Polar lipids of white adipose tissue from sedentary female F344 rats

White adipose tissue was collected from adult female Fischer 344 rats that served as sedentary controls in an 8-week treadmill endurance training study, having been placed daily on a stationary treadmill. Lipids were extracted with isopropanol and analysed by reversed-phase liquid chromatography–mass spectrometry in negative ion mode. This mode favours phospholipids, sphingolipids and free fatty acids, whereas neutral storage lipids such as triglycerides ionize poorly in it.

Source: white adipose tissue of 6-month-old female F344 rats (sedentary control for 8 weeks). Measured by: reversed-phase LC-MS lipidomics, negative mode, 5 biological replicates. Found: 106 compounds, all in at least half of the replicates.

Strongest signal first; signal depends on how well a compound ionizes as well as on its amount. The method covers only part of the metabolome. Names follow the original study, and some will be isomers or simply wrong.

* PC 18:0_18:2
* PC 18:0_20:4
* PC 16:0_18:2
* SM 34:1;O2
* PE O-16:1/20:4
* PE 18:0_20:4
* PC 16:0_20:4
* Cer 42:2;O2
* PC 16:0_18:1
* PE O-18:1/20:4
* PI 18:0_20:4
* PC 16:0_16:0
* SM 42:2;O2
* PE O-18:2/20:4 or PE O-16:1/22:5
* Cer 34:1;O2
* PC 16:0_20:1 or PC 18:0_18:1
* PE 18:0_18:2
* Cer 42:1;O2
* LPC 18:0
* SM 42:1;O2
* PS 18:0_20:4
* PC 18:1_18:2
* PE O-18:2/18:1
* PE 38:5
* PE O-18:3/18:1
* PS 18:0_18:1
* PC 16:0_22:5 or PC 18:1_20:4
* SM 40:1;O2
* SM 36:1;O2
* PE 18:0_18:1
* PE O-34:2
* PE 18:1_18:2
* PS 18:0_18:2
* PE 16:0_20:4
* PE 18:1_18:1
* LPC 16:0
* Cer 41:2;O2
* PE O-38:7
* PE O-16:1/22:4
* PE 16:0_18:2
* PS O-20:3/20:4
* Cer 41:1;O2
* PE 16:0_18:1
* PE O-18:1/22:6 or PE O-22:7/18:0
* PE O-18:1/22:4
* PC 18:1_18:1
* PE 18:0_22:4
* PC 32:1
* PE O-18:1/22:5
* PC O-16:1/20:4
* Cer 40:2;O2
* SM 42:3;O2
* SM 38:1;O2
* PE 18:0_22:6
* PC O-18:1/20:4
* Cer 36:1;O2
* SM 40:2;O2
* PE 16:0_22:6
* FA 20:4
* PC 18:2/18:2
* FA 22:6
* PE O-40:8
* PC 18:2_20:4
* PS 18:0_22:4
* PE 18:0_22:5
* PE O-18:2/18:2
* SM 41:2;O2
* PC O-34:1
* PC 18:0_22:6
* PC 18:0_20:3
* PE O-16:1_18:2
* SM 34:0;O2
* PE O-17:1_20:4
* PE O-18:3_20:4
* PC 40:5
* PE O-18:0/22:4
* PI 16:0_20:4
* PE 18:1_22:6 or PE 18:0_22:7
* SM 36:2;O2
* PE O-18:1/18:2
* SM 40:0;O3
* HexCer 42:1;O2
* PI 18:1_20:4
* LPE O-15:0
* CL 72:8
* PE O-18:2/22:4
* PC O-32:0
* PS 18:0_22:5
* PC 17:0_18:2
* HexCer 42:2;O2
* PE 16:0_22:4
* Cer 36:2;O2
* PC 18:0/18:0
* PE O-17:1/20:4
* PG 16:0_18:1
* PC 17:0_20:4
* PC O-16:0/16:1
* LPE 18:0
* HexCer 41:1;O3
* PS O-18:3/22:4
* LPE 20:0
* PS O-20:3/22:4
* HexCer 40:1;O2
* Cholesterol sulfate
* PE O-16:1_20:4
* Hex2Cer 40:3;O2

Phosphatidylcholines with 18:2 and 20:4 chains, arachidonoyl phosphatidylethanolamines and ether-linked (plasmalogen-type) PE species lead the list, alongside sphingomyelin 34:1 and very-long-chain ceramides such as Cer 42:2. Triglycerides, which make up the bulk of adipocyte lipid, ionize poorly in this negative-mode measurement and do not appear in the list, so the list reflects membrane and signalling lipids rather than stored fat.